# Protein disulfide-isomerase A4 (ERP70), Homo sapiens [A0A090N8Y2]

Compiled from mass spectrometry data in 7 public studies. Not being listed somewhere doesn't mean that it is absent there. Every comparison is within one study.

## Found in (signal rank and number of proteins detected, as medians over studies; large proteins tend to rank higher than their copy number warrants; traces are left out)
hTERT-BJ-5ta fibroblasts: rank 65 of 2300 (1 study)
liver microtissues: rank 57 of 1300 (1 study)
coronary artery smooth muscle cells: rank 140 of 3600 (2 studies, 130 to 140)
mitral valve: rank 510 of 780 (1 study)

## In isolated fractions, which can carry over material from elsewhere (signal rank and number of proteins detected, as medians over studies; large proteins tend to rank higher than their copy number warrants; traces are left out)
Man-13 embryonic stem cells, culture medium: rank 390 of 2300 (1 study)

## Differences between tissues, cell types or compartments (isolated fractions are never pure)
laser-microdissected formalin-fixed paraffin-embedded lung sections from people with idiopathic pulmonary fibrosis; blood vessels vs alveoli: 1.8x lower (n=3)